**Os08g0323000 (Signal recognition particle subunit SRP68), Oryza sativa**

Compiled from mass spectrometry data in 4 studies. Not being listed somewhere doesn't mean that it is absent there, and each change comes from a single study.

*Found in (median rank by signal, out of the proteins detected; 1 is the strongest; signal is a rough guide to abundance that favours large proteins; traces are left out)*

  seed — #1900 of 6000 (1 study)
  shoot (Oryza sativa with Rhizoctonia solani) — #1700 of 4300 (1 study)
  shoot — #1700 of 4300 (1 study)
  leaf — #2500 of 7500 (3 studies, 1700 to 4700)